# Ubiquitin-associated and SH3 domain-containing protein A (Ubash3a) in Mus musculus

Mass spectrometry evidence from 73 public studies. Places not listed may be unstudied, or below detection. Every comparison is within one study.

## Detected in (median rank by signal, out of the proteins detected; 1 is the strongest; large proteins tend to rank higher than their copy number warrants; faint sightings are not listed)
- activated CD4+ T cells: #700 of 4600 (2 studies, 380 to 1000)
- naive CD4+ T cells: #1000 of 3800 (3 studies, 980 to 1500)
- cytotoxic T cells: #1400 of 6600 (5 studies, 1400 to 1600)
- blood progenitor cells: #1700 of 8300 (1 study)
- activated splenocytes: #1400 of 5000 (1 study)
- spleen T cells: #1200 of 3300 (1 study)
- lymph node T cells: #1700 of 7000 (1 study)
- T-cell blasts: #1300 of 4100 (1 study)
- CD4+ T cells: #1800 of 7100 (7 studies, 610 to 2700)
- thymus: #1900 of 7800 (3 studies, 1800 to 2200)
- T cells: #1800 of 6100 (3 studies, 1700 to 2200)
- CD8+ T cells: #1900 of 6600 (13 studies, middle half 1700 to 2400)
- induced regulatory T cells: #1600 of 3800 (1 study)
- lineage-negative bone marrow cells: #1600 of 4000 (1 study)
- Th2 cells: #2200 of 7200 (2 studies, 2000 to 2500)
- naive CD8+ T cells: #2000 of 4700 (2 studies, 1700 to 2300)
- Hoxb8-derived neutrophils: #1800 of 3900 (1 study)
- bone marrow neutrophils: #1800 of 3800 (2 studies, 1500 to 2100)
- activated T cells: #1500 of 2300 (1 study)
- Ba/F3 cells: #2300 of 5700 (1 study)
- Hoxb8 progenitor cells: #2200 of 4800 (1 study)
- AML cells: #2400 of 5600 (1 study)
- preCFU-E bone marrow progenitors: #2300 of 4400 (1 study)
- bone marrow pro/pre-B cells: #2300 of 4200 (1 study)
- blood myeloid cells: #2800 of 6000 (1 study)
- bone marrow inflammatory monocytes: #3000 of 6700 (1 study)
- lung neutrophils: #2500 of 4200 (1 study)
- preMegE bone marrow progenitors: #2500 of 4200 (1 study)
- Th17 cells: #3100 of 6000 (1 study)
- natural killer cells: #3100 of 4600 (1 study)
- hematopoietic progenitor cells: #3900 of 6600 (1 study)
- pelvis: #3800 of 6100 (1 study)
- forearm bone: #4100 of 6400 (1 study)
- femur: #4100 of 6200 (1 study)
- peritoneal macrophages: #4400 of 6800 (1 study)
- spleen: #5200 of 8500 (4 studies, 4400 to 5500)

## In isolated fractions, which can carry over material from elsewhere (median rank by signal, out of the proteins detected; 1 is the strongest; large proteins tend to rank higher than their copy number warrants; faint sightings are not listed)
- T-cell blasts, exosomes: #76 of 3100 (1 study)
- cytotoxic T cells, extracellular vesicles: #66 of 1100 (2 studies, 61 to 70)
- T-cell blasts, T-cell immunological synaptosomes: #150 of 3300 (1 study)
- induced regulatory T cells, cell surface: #550 of 2400 (1 study)
- bone marrow, cytoplasm: #2200 of 8000 (1 study)

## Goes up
- Lin-negative leukemia stem cells sorted from spleens of leukemic mice | Slc6a6 (TauT) knockout vs wild type | 1.9-fold (n=5)
- cultured primary mouse mast cells | IL-4 vs untreated | 3-fold (n=4)
- cultured primary mouse mast cells | IgE and IL-4 vs untreated | 3.1-fold (n=4)
- cultured primary mouse mast cells | IgE and IL-33 vs untreated | 2-fold (n=4)
- cultured primary mouse mast cells | IL-4 and IL-33 vs untreated | 2.2-fold (n=4)
- cultured primary mouse mast cells | IgE, IL-4 and IL-33 vs untreated | 3-fold (n=4)

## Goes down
- cytoplasmic fraction of bone marrow cells from INR leukemic mice co-cultured with bone marrow endothelial cells | Compound 27 Elovl1 inhibitor (5 days) vs vehicle | 1.6-fold (n=3)
- membrane fraction of bone marrow cells from INR leukemic mice co-cultured with bone marrow endothelial cells | Compound 27 Elovl1 inhibitor (7 days) vs vehicle | 2.6-fold (n=3)
- sorted CD45-intermediate B220-intermediate IgM-negative pro- and pre-B cell precursors from bone marrow of mice | leukemia with heterozygous mutant IL7R vs control pro/pre-B cells | quantified only in control pro/pre-B (n=3)
- primary CD4+ T cells from mice transduced with a Foxk1 vector vs primary CD4+ T cells from mice transduced with an empty vector | FOXK1 overexpression vs empty vector, both activated with CD3/CD28 for 48 h | 1.6-fold (n=4)
- in vitro polarised CD4+ T cells from spleen and lymph nodes of mice | HDAC1 knockout vs wild type, under classical Th2 polarisation | 1.4-fold (n=4)

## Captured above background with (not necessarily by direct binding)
- Strep-Tactin pull-downs from short-term expanded primary mouse CD4+ T cells | Cblb-OST pull-down vs wild-type untagged control, unstimulated | 300-fold (n=4)
- Strep-Tactin pull-downs from short-term expanded primary mouse CD4+ T cells | Cblb-OST pull-down vs wild-type untagged control, 30 s stimulation | 920-fold (n=4)
- Strep-Tactin pull-downs from short-term expanded primary mouse CD4+ T cells | Cblb-OST pull-down vs wild-type untagged control, 120 s stimulation | 1300-fold (n=4)
- Strep-Tactin pull-downs from short-term expanded primary mouse CD4+ T cells | Cblb-OST pull-down vs wild-type untagged control, 300 s stimulation | 1600-fold (n=4)
- Strep-Tactin pull-downs from short-term expanded primary mouse CD4+ T cells | Cblb-OST pull-down vs wild-type untagged control, 600 s stimulation | 1100-fold (n=3)
- Strep-Tactin pull-downs from long-term expanded primary CD4+ T cells of C57BL/6 mice | CD6-Strep-tag pull-down vs untagged wild-type control, both treated 300 s with pervanadate | 190-fold (n=9)
- Strep-Tactin pull-downs from short-term expanded primary CD4+ T cells of mice | CD5-OST pull-down vs wild-type control pull-down, anti-CD3 and anti-CD4 stimulation for 30 s | 66-fold (n=3)
- Strep-Tactin pull-downs from short-term expanded primary CD4+ T cells of mice | CD5-OST pull-down vs wild-type control pull-down, anti-CD3 and anti-CD4 stimulation for 120 s | 160-fold (n=3)
- Strep-Tactin pull-downs from short-term expanded primary CD4+ T cells of mice | CD5-OST pull-down vs wild-type control pull-down, anti-CD3 and anti-CD4 stimulation for 300 s | 120-fold (n=3)
- Strep-Tactin pull-downs from expanded primary CD4+ T cells of mice | Tim-3-OST pull-down vs wild-type control pull-down, pervanadate for 30 s | quantified only in Tim-3 30 s (n=3)
- Strep-Tactin pull-downs from expanded primary CD4+ T cells of mice | Tim-3-OST pull-down vs wild-type control pull-down, pervanadate for 120 s | quantified only in Tim-3 120 s (n=3)
- anti-CD5 pull-downs from mouse thymocytes | CD5 pull-down from wild-type vs Cd5-knockout thymocytes, both pervanadate-treated | 1000-fold (n=8)
- anti-CD5 pull-downs from mouse thymocytes | CD5 pull-down from wild-type vs Cd5-knockout thymocytes, both pervanadate for 1 min | 97-fold (n=3)
- anti-CD5 pull-downs from mouse thymocytes | CD5 pull-down from wild-type vs Cd5-knockout thymocytes, both pervanadate for 10 min | quantified only in WT 10 min (n=3)

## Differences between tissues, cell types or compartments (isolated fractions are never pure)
- Mus musculus T-cell blasts | TIS vs parental cell lysate | 36-fold higher (n=3)
- Mus musculus T-cell blasts | exosomes vs parental cell lysate | 100-fold higher (n=3)
- Mus musculus T-cell blasts | TIS vs parental cell lysate | 23-fold higher (n=3)
- Mus musculus T-cell blasts | exosomes vs parental cell lysate | 34-fold higher (n=3)
- Mus musculus | thymus vs spleen | 8.5-fold higher (n=3)

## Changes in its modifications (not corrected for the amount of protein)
- Y9 phosphorylation (Q3V3E1): short-term expanded primary CD4+ T cells from mouse lymph nodes and spleen | TCR stimulation (15 s) vs unstimulated | 15-fold higher (n=3)
- Y9 phosphorylation (Q3V3E1): short-term expanded primary CD4+ T cells from mouse lymph nodes and spleen | TCR stimulation (30 s) vs unstimulated | 17-fold higher (n=3)
- Y9 phosphorylation (Q3V3E1): short-term expanded primary CD4+ T cells from mouse lymph nodes and spleen | TCR stimulation (120 s) vs unstimulated | 19-fold higher (n=3)
- Y9 phosphorylation (Q3V3E1): short-term expanded primary CD4+ T cells from mouse lymph nodes and spleen | TCR stimulation (300 s) vs unstimulated | 17-fold higher (n=3)
- Y9 phosphorylation (Q3V3E1): short-term expanded primary CD4+ T cells from mouse lymph nodes and spleen | TCR stimulation (600 s) vs unstimulated | 13-fold higher (n=3)
- Y9 phosphorylation (Q3V3E1): short-term expanded OT-I CD8+ T cells from mouse lymph nodes and spleens, cultured with anti-CD3/anti-CD28 and IL-2 | N4 peptide-MHC-I tetramer (30 s) vs unstimulated | 2.8-fold higher (n=3)